CB1 cannabinoid receptor-interacting protein 1 (CNRIP1), Bos taurus [Q17QM9]

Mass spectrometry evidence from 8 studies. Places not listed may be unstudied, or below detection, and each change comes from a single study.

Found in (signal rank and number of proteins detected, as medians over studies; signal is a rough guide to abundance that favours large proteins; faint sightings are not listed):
  vitreous humor: no. 410 of 1200 (1 study)
  cerebral cortex: no. 470 of 1200 (1 study)
  soft palate epithelial cells (Bos taurus with Foot-and-mouth disease virus): no. 1100 of 2400 (1 study)
  arcuate nucleus: no. 1900 of 4300 (1 study)
  kidney: no. 3000 of 5200 (1 study)
  testis: no. 3000 of 4400 (1 study)

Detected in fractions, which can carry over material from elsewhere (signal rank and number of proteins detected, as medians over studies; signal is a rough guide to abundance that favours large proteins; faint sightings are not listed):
  vitreous humor, extracellular vesicles: no. 140 of 970 (1 study)
  heart, mitochondria: no. 270 of 3500 (1 study)

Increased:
  primary bovine myoblast lines derived from skeletal muscle and expanded in culture | conventional differentiation medium vs undifferentiated myoblasts in myoblast medium | 2× (n=2)